Title: Chlamydomonas reinhardtii 40S ribosomal protein S24 (CHLRE_10g456200v5)

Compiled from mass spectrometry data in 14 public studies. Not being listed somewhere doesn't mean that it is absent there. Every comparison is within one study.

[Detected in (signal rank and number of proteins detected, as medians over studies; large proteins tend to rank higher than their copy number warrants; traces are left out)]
cultured cells — no. 310 of 2600 (11 studies, middle half 170 to 500)

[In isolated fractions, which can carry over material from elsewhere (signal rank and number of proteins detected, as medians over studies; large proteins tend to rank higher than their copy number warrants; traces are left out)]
culture medium — no. 110 of 450 (1 study)
cultured cells, thylakoids — no. 400 of 2200 (1 study)
cultured cells, membranes — no. 480 of 1800 (1 study)

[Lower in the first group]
very low CO2 (24 h) vs high CO2, in wild type — Chlamydomonas reinhardtii CC-4349 cells grown photoautotrophically — 2.1x (n=6)